**Gallus gallus MIOS (Meiosis regulator for oocyte development)**

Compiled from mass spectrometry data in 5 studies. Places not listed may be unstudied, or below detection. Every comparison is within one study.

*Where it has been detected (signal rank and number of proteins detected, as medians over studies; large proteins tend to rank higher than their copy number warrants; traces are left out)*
• DT40 cells — no. 2100 of 5100 (2 studies, 2000 to 2200)
• midbrain — no. 2800 of 5800 (1 study)
• chondrogenic micromass culture — no. 3200 of 5900 (1 study)
• bursa of Fabricius (Gallus gallus with Reticuloendotheliosis virus) — no. 3200 of 5600 (1 study)